Title: Equus caballus cullin 5 (CUL5)

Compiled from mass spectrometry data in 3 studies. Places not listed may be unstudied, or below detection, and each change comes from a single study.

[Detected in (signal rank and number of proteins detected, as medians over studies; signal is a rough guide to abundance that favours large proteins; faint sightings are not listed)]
right atrium [no. 870 of 4800 (1 study)]
right ventricle [no. 940 of 4600 (1 study)]
left atrium [no. 1300 of 3100 (3 studies, 780 to 2100)]
left ventricle [no. 1400 of 3600 (2 studies, 1000 to 1800)]